== Sus scrofa SEC31 homolog B (S. cerevisiae) (SEC31B) [ENSSSCP00000006576] ==

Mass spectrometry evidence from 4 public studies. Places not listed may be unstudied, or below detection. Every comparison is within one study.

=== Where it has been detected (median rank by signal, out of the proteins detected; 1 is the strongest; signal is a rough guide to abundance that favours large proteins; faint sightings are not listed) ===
  oocytes  no. 1200 of 1700 (1 study)
  pituitary gland  no. 2800 of 6400 (1 study)
  left atrium  no. 3100 of 5200 (1 study)
  left ventricle  no. 3100 of 5000 (1 study)
  right ventricle  no. 3100 of 5000 (1 study)
  pancreas  no. 3800 of 6900 (1 study)
  right atrium  no. 3500 of 5200 (1 study)